**GH15296p (Scp1), Drosophila melanogaster**

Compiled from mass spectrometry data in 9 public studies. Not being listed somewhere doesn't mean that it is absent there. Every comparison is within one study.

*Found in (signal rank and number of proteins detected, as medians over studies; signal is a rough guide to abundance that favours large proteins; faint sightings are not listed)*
* whole body: rank 12 of 3100 (3 studies, 9 to 15)
* flight muscle: rank 260 of 2200 (1 study)
* head: rank 790 of 5300 (3 studies, 320 to 1100)
* testis: rank 1700 of 5700 (1 study)
* prepupa: rank 2700 of 6900 (1 study)

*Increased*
* indirect flight muscles of adult Drosophila melanogaster; salm knockdown vs wild type: 2.9× (n=2)

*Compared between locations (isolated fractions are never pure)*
* Drosophila melanogaster; jump muscle vs flight muscle: 19× higher (n=2)